Drosophila melanogaster Dmel\CG6769 (LD10434p)

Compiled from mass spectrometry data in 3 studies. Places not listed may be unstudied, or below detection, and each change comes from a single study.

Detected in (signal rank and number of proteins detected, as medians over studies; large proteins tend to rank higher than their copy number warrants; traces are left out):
- prepupa — rank 3600 of 6900 (1 study)

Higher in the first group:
- RpS3 heterozygous mutant vs wild type — wing imaginal discs of third-instar larvae of Drosophila melanogaster — 2.8x (n=3)

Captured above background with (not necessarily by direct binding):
- GFP-Muskelin pull-down vs non-transgenic control pull-down — anti-GFP pull-downs from 0-2 hour old Drosophila melanogaster embryos — quantified only in GFP-Muskelin (n=2)